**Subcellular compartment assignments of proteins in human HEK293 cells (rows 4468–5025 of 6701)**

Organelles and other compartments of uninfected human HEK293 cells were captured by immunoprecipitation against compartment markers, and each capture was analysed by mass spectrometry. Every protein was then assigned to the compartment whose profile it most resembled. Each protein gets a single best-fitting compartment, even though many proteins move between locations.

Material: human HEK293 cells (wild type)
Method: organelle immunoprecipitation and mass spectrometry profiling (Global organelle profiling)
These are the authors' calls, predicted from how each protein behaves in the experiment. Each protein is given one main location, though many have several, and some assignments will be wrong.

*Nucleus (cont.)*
symbol	description	note
CHD3	Chromodomain helicase DNA binding protein 3	
CHD4	Chromodomain-helicase-DNA-binding protein 4	
CHD6	Chromodomain-helicase-DNA-binding protein 6	
CHD8	Chromodomain-helicase-DNA-binding protein 8	
CHD9	Chromodomain-helicase-DNA-binding protein 9	
CHERP	Calcium homeostasis endoplasmic reticulum protein	UniProt gives cytoplasm and perinuclear region
CHRAC1	Chromatin accessibility complex protein 1	
CHTOP	Chromatin target of PRMT1 protein	
CIC	Protein capicua homolog	
CIRBP	Cold-inducible RNA-binding protein	
CKAP2L	Cytoskeleton-associated protein 2-like	UniProt gives cytoplasm and cytoskeleton
CLIP2	CAP-Gly domain-containing linker protein 2	UniProt gives cytoplasm and cytoskeleton
CLK1	Dual specificity protein kinase CLK1	
CLK2	Dual specificity protein kinase CLK2	
CLK4	Dual specificity protein kinase CLK4	
CMSS1	Protein CMSS1	
CNTRL	Centriolin	UniProt gives cytoplasm and cytoskeleton
COA5	Cytochrome c oxidase assembly factor 5	
COIL	Coilin	
COX10	Protoheme IX farnesyltransferase, mitochondrial	UniProt gives mitochondrion
COX2	Cytochrome c oxidase subunit 2	
CPSF1	Cleavage and polyadenylation specificity factor subunit 1	
CPSF2	Cleavage and polyadenylation specificity factor subunit 2	
CPSF3	Cleavage and polyadenylation specificity factor subunit 3	
CPSF6	Cleavage and polyadenylation specificity factor subunit 6	
CPSF7	Cleavage and polyadenylation specificity factor subunit 7	
CRAMP1	Protein cramped-like	
CREB1	Cyclic AMP-responsive element-binding protein 1	
CREB5	Cyclic AMP-responsive element-binding protein 5	
CREBBP	CREB-binding protein	
CRNKL1	Crooked neck-like protein 1	
CSNK1A1	Casein kinase I isoform alpha	
CSTF1	Cleavage stimulation factor subunit 1	
CSTF2	Cleavage stimulation factor subunit 2	
CSTF3	Cleavage stimulation factor subunit 3	
CT45A10/CT45A2/CT45A9/…	Cancer/testis antigen family 45 member A10	
CTBP1	C-terminal-binding protein 1	
CTCF	Transcriptional repressor CTCF	
CTNNBL1	Beta-catenin-like protein 1	
CTR9	RNA polymerase-associated protein CTR9 homolog	
CUTC	Copper homeostasis protein cutC homolog	
CWC15	Spliceosome-associated protein CWC15 homolog	
CWC22	Pre-mRNA-splicing factor CWC22 homolog	
CWC25	Pre-mRNA-splicing factor CWC25 homolog	
CWC27	Spliceosome-associated protein CWC27 homolog	
CWF19L2	CWF19-like protein 2	
CXXC1	CXXC-type zinc finger protein 1	
CYP27C1	Cytochrome P450 27C1	UniProt gives mitochondrion
DACH1	Dachshund homolog 1	
DAZAP1	DAZ-associated protein 1	
DCAF12	DDB1- and CUL4-associated factor 12	
DCAF7	DDB1- and CUL4-associated factor 7	
DCLK1	Serine/threonine-protein kinase DCLK1	
DCUN1D5	DCN1-like protein 5	
DDX17	Probable ATP-dependent RNA helicase DDX17	
DDX23	Probable ATP-dependent RNA helicase DDX23	
DDX39A	ATP-dependent RNA helicase DDX39A	
DDX39B	Spliceosome RNA helicase DDX39B	
DDX41	Probable ATP-dependent RNA helicase DDX41	
DDX42	ATP-dependent RNA helicase DDX42	
DDX46	Probable ATP-dependent RNA helicase DDX46	
DDX47	Probable ATP-dependent RNA helicase DDX47	
DDX5	Probable ATP-dependent RNA helicase DDX5	
DEAF1	Deformed epidermal autoregulatory factor 1 homolog	
DEK	Protein DEK	
DERPC	Decreased expression in renal and prostate cancer protein	
DHX15	ATP-dependent RNA helicase DHX15	
DHX35	Probable ATP-dependent RNA helicase DHX35	
DHX40	Probable ATP-dependent RNA helicase DHX40	
DHX9	ATP-dependent RNA helicase A	
DIAPH3	Protein diaphanous homolog 3	
DIDO1	Death-inducer obliterator 1	
DKFZp434B094	Uncharacterized protein DKFZp434B094	
DKFZp686A13234	Uncharacterized protein DKFZp686A13234	
DKFZp686I05275	Nuclear factor 1	
DLGAP5	Disks large-associated protein 5	
DLX2	Homeobox protein DLX-2	
DLX6	Homeobox protein DLX-6	
DMAP1	DNA methyltransferase 1-associated protein 1	
DMXL1	DmX-like protein 1	
DMXL2	DmX-like protein 2	UniProt gives cytoplasmic vesicle and secretory vesicle
DNAJC9	DnaJ homolog subfamily C member 9	
DNMT1	DNA (cytosine-5)-methyltransferase	
DNMT3A	DNA (cytosine-5)-methyltransferase 3A	
DNMT3B	DNA (cytosine-5)-methyltransferase 3B	
DNTTIP1	Deoxynucleotidyltransferase terminal-interacting protein 1	
DOT1L	Histone-lysine N-methyltransferase, H3 lysine-79 specific	
DPF1	Zinc finger protein neuro-d4	
DPF2	Zinc finger protein ubi-d4	
DPF3	Zinc finger protein DPF3	
DPY30	Protein dpy-30 homolog	
DUSP11	RNA/RNP complex-1-interacting phosphatase	
DUSP14	Dual specificity protein phosphatase 14	
DYNC2I1	Cytoplasmic dynein 2 intermediate chain 1	UniProt gives cell projection and cilium
E2F1	Transcription factor E2F1	
E2F3	Transcription factor E2F3	
E2F5	Transcription factor E2F5	
E2F6	Transcription factor E2F6	
EBF3	Transcription factor COE3	
EED	Polycomb protein EED	
EEFSEC	Selenocysteine-specific elongation factor	
EFTUD2	116 kDa U5 small nuclear ribonucleoprotein component	
EGLN1	Egl nine homolog 1	
EHMT1	Histone-lysine N-methyltransferase EHMT1	
EHMT2	Histone-lysine N-methyltransferase EHMT2	
EIF4A3	Eukaryotic initiation factor 4A-III	
ELAVL1	ELAV-like protein 1	
ELF1	ETS-related transcription factor Elf-1	
ELF2	E74-like factor 2 (Ets domain transcription factor), isoform CRA_b	
ELK1	ETS domain-containing protein Elk-1	
ELOF1	Transcription elongation factor 1 homolog	
EME1	Structure-specific endonuclease subunit EME1	
EMSY	BRCA2-interacting transcriptional repressor EMSY	
EN2	Homeobox protein engrailed-2	
EP300	Histone acetyltransferase p300	
EP400	E1A-binding protein p400	
EP400P1	Putative EP400-like protein	
EPC2	Enhancer of polycomb homolog 2	
ERCC2	General transcription and DNA repair factor IIH helicase subunit XPD	
ERCC6	DNA excision repair protein ERCC-6	
ERF	ETS domain-containing transcription factor ERF	
ERH	Enhancer of rudimentary homolog	
ERI1	3'-5' exoribonuclease 1	
ESCO1	N-acetyltransferase ESCO1	
ESCO2	N-acetyltransferase ESCO2	
ESRRA	Steroid hormone receptor ERR1	
ESRRG	Estrogen-related receptor gamma	
ETAA1	Ewing's tumor-associated antigen 1	
EWSR1	RNA-binding protein EWS	
EXOSC2	Exosome complex component RRP4	
EXOSC3	Exosome complex component RRP40	
EXOSC4	Exosome complex component RRP41	
EXOSC5	Exosome complex component RRP46	
EXOSC6	Exosome complex component MTR3	
EXOSC7	Exosome complex component RRP42	
EXOSC9	Exosome complex component RRP45	
EZH1	Histone-lysine N-methyltransferase EZH1	
F4ZW66	NF110b	
FAF1	FAS-associated factor 1	
FAHD2B	Oxaloacetate tautomerase FAHD2B, mitochondrial	UniProt gives mitochondrion
FAM133B	Protein FAM133B	
FAM204A	Protein FAM204A	
FAM32A	Protein FAM32A	
FAM76A	Protein FAM76A	
FAM76B	Protein FAM76B	
FAM98B	Protein FAM98B	
FANCD2	Fanconi anemia group D2 protein	
FBL	rRNA 2'-O-methyltransferase fibrillarin	
FBLL1	RNA 2'-O-methyltransferase FBLL1	
FBXL4	F-box/LRR-repeat protein 4	
FBXO38	F-box only protein 38	
FCF1	rRNA-processing protein FCF1 homolog	
FHL1	Four and a half LIM domains protein 1	
FIZ1	Flt3-interacting zinc finger protein 1	
FLYWCH1	FLYWCH-type zinc finger-containing protein 1	
FLYWCH2	FLYWCH family member 2	
FOXC1	Forkhead box protein C1	
FOXD3	Forkhead box protein D3	
FOXF2	Forkhead box protein F2	
FOXG1	Forkhead box protein G1	
FOXJ2	Forkhead box protein J2	
FOXJ3	Forkhead box protein J3	
FOXK2	Forkhead box protein K2	
FOXO3B	Forkhead box protein O3B	UniProt gives cytoplasm and cytosol
FOXP1	Forkhead box protein P1	
FOXP2	Forkhead box protein P2	
FOXP4	Forkhead box protein P4	
FRA10AC1	Protein FRA10AC1	
FSD1	Fibronectin type III and SPRY domain-containing protein 1	
FUS	RNA-binding protein FUS	
FYTTD1	UAP56-interacting factor	
GABPB2	GA-binding protein subunit beta-2	
GABRA1	Gamma-aminobutyric acid type A receptor subunit alpha1	
GAR1	H/ACA ribonucleoprotein complex subunit 1	
GATA4	Transcription factor GATA-4	
GATA6	Transcription factor GATA-6	
GATAD1	GATA zinc finger domain-containing protein 1	
GATAD2A	Transcriptional repressor p66-alpha	
GATAD2B	Transcriptional repressor p66-beta	
GLI3	Transcriptional activator GLI3	
GLYR1	Cytokine-like nuclear factor N-PAC	
GMCL1	Germ cell-less protein-like 1	
GMNN	Geminin	
GON4L	GON-4-like protein	
GPATCH1	G patch domain-containing protein 1	
GPATCH8	G patch domain-containing protein 8	
GRAMD1C	Protein Aster-C	UniProt gives endoplasmic reticulum and cell membrane
GRWD1	Glutamate-rich WD repeat-containing protein 1	
GTF2F1	General transcription factor IIF subunit 1	
GTF2H2	General transcription factor IIH subunit 2	
GTF2H3	General transcription factor IIH subunit 3	
GTF2H4	General transcription factor IIH subunit 4	
GTF2H5	General transcription factor IIH subunit 5	
GTF2I	General transcription factor II-I	
GTF2IRD1	General transcription factor II-I repeat domain-containing protein 1	
GTF3C1	General transcription factor 3C polypeptide 1	
GTF3C2	General transcription factor 3C polypeptide 2	
GTF3C3	General transcription factor 3C polypeptide 3	
GTF3C4	General transcription factor 3C polypeptide 4	
GTF3C6	General transcription factor 3C polypeptide 6	
GTPBP2	GTP-binding protein 2	
GZF1	GDNF-inducible zinc finger protein 1	
H0YHG0	DnaJ homolog subfamily C member 14	
H1-0	Histone H1.0	
H1-2	Histone H1.2	
H1-3	Histone H1.3	
H1-4	Histone H1.4	
H2AC20/H2AC18	Histone H2A type 2-C	
H2AC21	Histone H2A type 2-B	
H2AX/H2AC1	Histone H2AX	
H2AZ2/H2AZ1	Histone H2A.V	
H2BC19P/H2BC20P	Putative histone H2B type 2-D	
H2BC21	Histone H2B type 2-E	
H2BC4	Histone H2B type 1-C/E/F/G/I	
H3C15	Histone H3.2	
H4C1	Histone H4	
HCFC1	Host cell factor 1	
HCFC2	Host cell factor 2	
HDAC1	Histone deacetylase 1	
HDAC2	Histone deacetylase 2	
HDGFL3	Hepatoma-derived growth factor-related protein 3	
HELLS	Lymphoid-specific helicase	
HES1	Transcription factor HES-1	
HEXIM1	Protein HEXIM1	
HEY1	Hairy/enhancer-of-split related with YRPW motif protein 1	
HIC2	Hypermethylated in cancer 2 protein	
HIRA	Protein HIRA	
HIVEP1	Zinc finger protein 40	
HLTF	Helicase-like transcription factor	
HMG20A	High mobility group protein 20A	
HMG20B	SWI/SNF-related matrix-associated actin-dependent regulator of chromatin subfamily E member 1-related	
HMGA1	High mobility group protein HMG-I/HMG-Y	
HMGA2	High mobility group protein HMGI-C	
HMGB1	High mobility group protein B1	
HMGB2	High mobility group protein B2	
HMGB3	High mobility group protein B3	
HMGN1	Non-histone chromosomal protein HMG-14	
HMGN2	Non-histone chromosomal protein HMG-17	
HMGN4	High mobility group nucleosome-binding domain-containing protein 4	
HMGXB3	HMG domain-containing protein 3	
HMGXB4	High mobility group protein 2-like 1	
HMX1	Homeobox protein HMX1	
HNRNPA0	Heterogeneous nuclear ribonucleoprotein A0	
HNRNPA1/HNRNPA1L2	Heterogeneous nuclear ribonucleoprotein A1	
HNRNPA1L3	Heterogeneous nuclear ribonucleoprotein A1-like 3	
HNRNPA2B1	Heterogeneous nuclear ribonucleoproteins A2/B1	
HNRNPA3	Heterogeneous nuclear ribonucleoprotein A3	
HNRNPAB	Heterogeneous nuclear ribonucleoprotein A/B	
HNRNPC	Heterogeneous nuclear ribonucleoprotein C	
HNRNPD	Heterogeneous nuclear ribonucleoprotein D0	
HNRNPDL	Heterogeneous nuclear ribonucleoprotein D-like	
HNRNPF	Heterogeneous nuclear ribonucleoprotein F	
HNRNPH1	Heterogeneous nuclear ribonucleoprotein H	
HNRNPH2	Heterogeneous nuclear ribonucleoprotein H2	
HNRNPH3	Heterogeneous nuclear ribonucleoprotein H3	
HNRNPK	Heterogeneous nuclear ribonucleoprotein K	
HNRNPL	Heterogeneous nuclear ribonucleoprotein L	
HNRNPLL	Heterogeneous nuclear ribonucleoprotein L-like	
HNRNPM	Heterogeneous nuclear ribonucleoprotein M	
HNRNPR	Heterogeneous nuclear ribonucleoprotein R	
HNRNPU	Heterogeneous nuclear ribonucleoprotein U	
HNRNPUL1	Heterogeneous nuclear ribonucleoprotein U-like protein 1	
HNRNPUL2	Heterogeneous nuclear ribonucleoprotein U-like protein 2	
HNRPK	Heterogeneous nuclear ribonucleoprotein K	
HOMEZ	Homeobox and leucine zipper protein Homez	
HOXA10	Homeobox protein Hox-A10	
HOXA11	Homeobox protein Hox-A11	
HOXA13	Homeobox protein Hox-A13	
HOXA5	Homeobox protein Hox-A5	
HOXB13	Homeobox protein Hox-B13	
HOXB6	Homeobox protein Hox-B6	
HOXB8	Homeobox protein Hox-B8	
HOXB9	Homeobox protein Hox-B9	
HOXC10	Homeobox protein Hox-C10	
HOXC13	Homeobox protein Hox-C13	
HOXC9	Homeobox protein Hox-C9	
HOXD11	Homeobox protein Hox-D11	
HOXD13	Homeobox protein Hox-D13	
HP1BP3	Heterochromatin protein 1-binding protein 3	
HSDL2	Hydroxysteroid dehydrogenase-like protein 2	UniProt gives peroxisome and mitochondrion
HSF2	Heat shock transcription factor 2	
HSPA6	Heat shock 70 kDa protein 6	
HTATSF1	17S U2 SnRNP complex component HTATSF1	
ICE1	Little elongation complex subunit 1	
IFT122	Intraflagellar transport protein 122 homolog	UniProt gives cell projection and cilium
IK	Protein Red	
ILF2	Interleukin enhancer-binding factor 2	
ILF3	Interleukin enhancer-binding factor 3	
INCENP	Inner centromere protein	
ING1	Inhibitor of growth protein 1	
ING2	Inhibitor of growth protein 2	
ING3	Inhibitor of growth protein 3	
ING5	Inhibitor of growth protein 5	
INIP	SOSS complex subunit C	
INO80	Chromatin-remodeling ATPase INO80	
INO80B	INO80 complex subunit B	
INO80C	INO80 complex subunit C	
INO80E	INO80 complex subunit E	
INTS1	Integrator complex subunit 1	
INTS10	Integrator complex subunit 10	
INTS12	Integrator complex subunit 12	
INTS13	Integrator complex subunit 13	
INTS14	Integrator complex subunit 14	
INTS15	Integrator complex subunit 15	
INTS3	Integrator complex subunit 3	
INTS4	Integrator complex subunit 4	
INTS5	Integrator complex subunit 5	
INTS6	Integrator complex subunit 6	
INTS6L	Integrator complex subunit 6-like	
INTS7	Integrator complex subunit 7	
INTS8	Integrator complex subunit 8	
INTS9	Integrator complex subunit 9	
IQCC	IQ domain-containing protein C	
ISL2	Insulin gene enhancer protein ISL-2	
ISY1	Pre-mRNA-splicing factor ISY1 homolog	
ITGB3BP	Centromere protein R	
JADE1	Protein Jade-1	
JADE3	Protein Jade-3	
JARID2	Protein Jumonji	
JMJD1C	Probable JmjC domain-containing histone demethylation protein 2C	
JUN	Transcription factor Jun	
JUND	Transcription factor JunD	
KANSL1	KAT8 regulatory NSL complex subunit 1	
KANSL2	KAT8 regulatory NSL complex subunit 2	
KAT14	Cysteine-rich protein 2-binding protein	
KAT2A	Histone acetyltransferase KAT2A	
KAT5	Histone acetyltransferase KAT5	
KAT6A	Histone acetyltransferase KAT6A	
KAT6B	Histone acetyltransferase KAT6B	
KAT7	Histone acetyltransferase KAT7	
KAT8	Histone acetyltransferase KAT8	
KAZN	Kazrin	
KDM1A	Lysine-specific histone demethylase 1A	
KDM1B	Lysine-specific histone demethylase 2	
KDM2A	Lysine-specific demethylase 2A	
KDM2B	Lysine-specific demethylase 2B	
KDM3A	Lysine-specific demethylase 3A	
KDM4B	Lysine-specific demethylase 4B	
KDM5A	Lysine-specific demethylase 5A	
KDM5B	Lysine-specific demethylase 5B	
KDM6A	Lysine-specific demethylase 6A	
KDM6B	Lysine-specific demethylase 6B	
KHDC4	KH homology domain-containing protein 4	
KHDRBS1	KH domain-containing, RNA-binding, signal transduction-associated protein 1	
KHDRBS3	KH domain-containing, RNA-binding, signal transduction-associated protein 3	
KHSRP	Far upstream element-binding protein 2	
KIAA1586	E3 SUMO-protein ligase KIAA1586	
KIF18A	Kinesin-like protein KIF18A	
KIF18B	Kinesin-like protein KIF18B	
KIF20A	Kinesin-like protein KIF20A	UniProt gives Golgi and cytoplasm
KIF20B	Kinesin-like protein KIF20B	
KIF22	Kinesin-like protein KIF22	
KIF2A	Kinesin-like protein KIF2A	UniProt gives cytoplasm and cytoskeleton
KIF2C	Kinesin-like protein KIF2C	
KIF4A	Chromosome-associated kinesin KIF4A	
KLF12	Krueppel-like factor 12	
KLF16	Krueppel-like factor 16	
KLF3	Krueppel-like factor 3	
KMT2A	Histone-lysine N-methyltransferase 2A	
KMT2B	Histone-lysine N-methyltransferase 2B	
KMT2C	Histone-lysine N-methyltransferase 2C	
KMT2D	Histone-lysine N-methyltransferase 2D	
KMT5A	N-lysine methyltransferase KMT5A	
KMT5B	Histone-lysine N-methyltransferase KMT5B	
KMT5C	Histone-lysine N-methyltransferase KMT5C	
L3MBTL2	Lethal(3)malignant brain tumor-like protein 2	
LAS1L	Ribosomal biogenesis protein LAS1L	
LCOR	Ligand-dependent corepressor	
LCORL	Ligand dependent nuclear receptor corepressor like	
LDB1	LIM domain-binding protein 1	
LEF1	Lymphoid enhancer-binding factor 1	
LENG1	Leukocyte receptor cluster member 1	
LENG8	Leukocyte receptor cluster member 8	
LEO1	RNA polymerase-associated protein LEO1	
LIN37	Protein lin-37 homolog	
LIN52	Protein lin-52 homolog	
LIN54	Protein lin-54 homolog	
LIN9	Protein lin-9 homolog	
LMNA	Prelamin-A/C	
LMNB1	Lamin-B1	
LMNB2	Lamin-B2	
LRIF1	Ligand-dependent nuclear receptor-interacting factor 1	
LRRC41	Leucine-rich repeat-containing protein 41	
LRWD1	Leucine-rich repeat and WD repeat-containing protein 1	
LSM4	U6 snRNA-associated Sm-like protein LSm4	
LSM6	U6 snRNA-associated Sm-like protein LSm6	
LSM8	U6 snRNA-associated Sm-like protein LSm8	
LUC7L	Putative RNA-binding protein Luc7-like 1	
LUC7L2	Luc7-like protein	
LUC7L3	Luc7-like protein 3	
MACIR	Macrophage immunometabolism regulator	UniProt gives cytoplasm and cell projection
MACROH2A1	Core histone macro-H2A.1	
MACROH2A2	Core histone macro-H2A.2	
MAD2L1BP	MAD2L1-binding protein	
MAFG	Transcription factor MafG	
MAGOH	Protein mago nashi homolog	
MAGOHB	Protein mago nashi homolog 2	
MAML1	Mastermind-like protein 1	
MAP1B	Microtubule-associated protein 1B	UniProt gives cytoplasm and cytoskeleton
MAP1S	Microtubule-associated protein 1S	
MAP7	Ensconsin	UniProt gives cytoplasm and perinuclear region
MAP7D2	MAP7 domain containing 2 transcript variant 5	
MAP9	Microtubule-associated protein 9	UniProt gives cytoplasm and cytoskeleton
MATR3	Matrin-3	
MAU2	MAU2 chromatid cohesion factor homolog	
MAX	Protein max	
MBD1	Methyl-CpG-binding domain protein 1	
MBD2	Methyl-CpG-binding domain protein 2	
MBD3	Methyl-CpG-binding domain protein 3	
MBD4	Methyl-CpG-binding domain protein 4	
MBIP	MAP3K12-binding inhibitory protein 1	
MCM10	Protein MCM10 homolog	
MCM2	DNA replication licensing factor MCM2	
MCM3	DNA replication licensing factor MCM3	
MCM3AP	Germinal-center associated nuclear protein	
MCM4	DNA replication licensing factor MCM4	
MCM5	DNA replication licensing factor MCM5	
MCM6	DNA replication licensing factor MCM6	
MCM7	DNA replication licensing factor MCM7	
MCM9	DNA helicase MCM9	
MCRS1	Microspherule protein 1	
MDC1	Mediator of DNA damage checkpoint protein 1	
MDIG	Bifunctional lysine-specific demethylase and histidyl-hydroxylase	
MDN1	Midasin	
MEAF6	Chromatin modification-related protein MEAF6	
MECOM	Histone-lysine N-methyltransferase MECOM	
MECP2	Methyl-CpG-binding protein 2	
MED10	Mediator of RNA polymerase II transcription subunit 10	
MED12	Mediator of RNA polymerase II transcription subunit 12	
MED13	Mediator of RNA polymerase II transcription subunit 13	
MED13L	Mediator of RNA polymerase II transcription subunit 13-like	
MED15	Mediator of RNA polymerase II transcription subunit 15	
MED17	Mediator of RNA polymerase II transcription subunit 17	
MED19	Mediator of RNA polymerase II transcription subunit 19	
MED21	Mediator of RNA polymerase II transcription subunit 21	
MED23	Mediator of RNA polymerase II transcription subunit 23	
MED24	Mediator of RNA polymerase II transcription subunit 24	
MED26	Mediator of RNA polymerase II transcription subunit 26	
MED27	Mediator of RNA polymerase II transcription subunit 27	
MED28	Mediator of RNA polymerase II transcription subunit 28	
MED31	Mediator of RNA polymerase II transcription subunit 31	
MED6	Mediator of RNA polymerase II transcription subunit 6	
MED7	Mediator of RNA polymerase II transcription subunit 7	
MED8	Mediator of RNA polymerase II transcription subunit 8	
MEIS1	Homeobox protein Meis1	
MELK	Maternal embryonic leucine zipper kinase	UniProt gives cell membrane
MEN1	Menin	
METTL8	tRNA N(3)-cytidine methyltransferase METTL8, mitochondrial	UniProt gives mitochondrion
MEX3D	RNA-binding protein MEX3D	
MFAP1	Microfibrillar-associated protein 1	
MGA	MAX gene-associated protein	
MIDEAS	Mitotic deacetylase-associated SANT domain protein	
MIGA2	Mitoguardin 2	UniProt gives mitochondrion
MIS12	Protein MIS12 homolog	
MIS18BP1	Mis18-binding protein 1	
MKI67	Proliferation marker protein Ki-67	
MKRN2	E3 ubiquitin-protein ligase makorin-2	
MLLT1	Protein ENL	
MLLT10	Protein AF-10	
MLLT3	Protein AF-9	
MLXIP	MLX-interacting protein	
MMS22L	Protein MMS22-like	
MMTAG2	Multiple myeloma tumor-associated protein 2	
MNAT1	CDK-activating kinase assembly factor MAT1	
MNT	Max-binding protein MNT	
MORC2	ATPase MORC2	
MORC3	MORC family CW-type zinc finger protein 3	
MORC4	MORC family CW-type zinc finger protein 4	
MORF4L1	Mortality factor 4-like protein 1	
MORF4L2	Mortality factor 4-like protein 2	
MPG	DNA-3-methyladenine glycosylase	
MPHOSPH8	M-phase phosphoprotein 8	
MPV17L2	Mpv17-like protein 2	UniProt gives membrane and mitochondrion
MRE11	Double-strand break repair protein MRE11	
MRFAP1	MORF4 family-associated protein 1	
MRTO4	mRNA turnover protein 4 homolog	
MSANTD2	Myb/SANT-like DNA-binding domain-containing protein 2	
MSANTD7	Myb/SANT-like DNA-binding domain-containing protein 7	
MSH2	DNA mismatch repair protein Msh2	
MSH3	DNA mismatch repair protein MSH3	
MSL1	Male-specific lethal 1 homolog	
MSL2	E3 ubiquitin-protein ligase MSL2	
MSL3	MSL complex subunit 3	
MT-CO2	Cytochrome c oxidase subunit 2	UniProt gives mitochondrion
MTA1	Metastasis-associated protein MTA1	
MTA2	Metastasis-associated protein MTA2	
MTA3	Metastasis-associated protein MTA3	
MTBP	Mdm2-binding protein	
MTFP1	Mitochondrial fission process protein 1	UniProt gives mitochondrion
MTREX	Exosome RNA helicase MTR4	
MUTYH	Adenine DNA glycosylase	
MYBL2	Myb-related protein B	
MYC	Myc proto-oncogene protein	
MYCBP	c-Myc-binding protein	
MYO9A	Unconventional myosin-IXa	UniProt gives membrane and cytoplasm
MYPOP	Myb-related transcription factor, partner of profilin	
MYSM1	Deubiquitinase MYSM1	
N4BP2L2	NEDD4-binding protein 2-like 2	
NAA10	N-alpha-acetyltransferase 10	
NAB1	NGFI-A-binding protein 1	
NABP2	SOSS complex subunit B1	
NAIF1	Nuclear apoptosis-inducing factor 1	
NAT10	RNA cytidine acetyltransferase	
NBN	Nibrin	
NCAPH2	Condensin-2 complex subunit H2	
NCBP1	Nuclear cap-binding protein subunit 1	
NCBP2	Nuclear cap-binding protein subunit 2	
NCBP3	Nuclear cap-binding protein subunit 3	
NCL	Nucleolin	
NCOA3	Nuclear receptor coactivator 3	
NCOA5	Nuclear receptor coactivator 5	
NCOA6	Nuclear receptor coactivator 6	
NCOR2	Nuclear receptor corepressor 2	
ND3	NADH-ubiquinone oxidoreductase chain 3	
NDUFA11	NADH dehydrogenase [ubiquinone] 1 alpha subcomplex subunit 11	UniProt gives mitochondrion
NEIL2	Endonuclease 8-like 2	
NELFCD	Negative elongation factor C/D	
NFATC1	Nuclear factor of activated T-cells, cytoplasmic 1	
NFIA	Nuclear factor 1 A-type	
NFIC	Nuclear factor 1 C-type	
NFKBIL1	NF-kappa-B inhibitor-like protein 1	
NFRKB	Nuclear factor related to kappa-B-binding protein	
NFX1	Transcriptional repressor NF-X1	
NFYA	Nuclear transcription factor Y subunit alpha	
NFYB	Nuclear transcription factor Y subunit beta	
NFYC	Nuclear transcription factor Y subunit gamma	
NHEJ1	Non-homologous end-joining factor 1	
NHP2	H/ACA ribonucleoprotein complex subunit 2	
NIPBL	Nipped-B-like protein	
NKAP	NF-kappa-B-activating protein	
NKAPD1	NKAP domain containing 1	
NKTR	NK-tumor recognition protein	UniProt gives cell membrane
NKX2-5	Homeobox protein Nkx-2.5	
NOB1	RNA-binding protein NOB1	
NOL11	Nucleolar protein 11	
NOL4L	Nucleolar protein 4-like	
NOL9	Polynucleotide 5'-hydroxyl-kinase NOL9	
NONO	Non-POU domain-containing octamer-binding protein	
NOVA1	RNA-binding protein Nova-1	
NPAT	Protein NPAT	
NPHP4	Nephrocystin-4	
NPM1	Nucleophosmin	
NPM3	Nucleoplasmin-3	
NR2C1	Nuclear receptor subfamily 2 group C member 1	
NR2C2	Nuclear receptor subfamily 2, group C, member 2, isoform CRA_a	
NR2F1	COUP transcription factor 1	
NR2F2	COUP transcription factor 2	
NR2F6	Nuclear receptor subfamily 2 group F member 6	
NRDE2	Nuclear exosome regulator NRDE2	
NRF1	Nuclear respiratory factor 1	
NSD1	Histone-lysine N-methyltransferase, H3 lysine-36 specific	
NSD2	Histone-lysine N-methyltransferase NSD2	
NSD3	Histone-lysine N-methyltransferase NSD3	
NSL1	Kinetochore-associated protein NSL1 homolog	
NSMCE1	Non-structural maintenance of chromosomes element 1 homolog	
NSMCE2	E3 SUMO-protein ligase NSE2	
NSMCE3	Non-structural maintenance of chromosomes element 3 homolog	
NSMCE4A	Non-structural maintenance of chromosomes element 4 homolog A	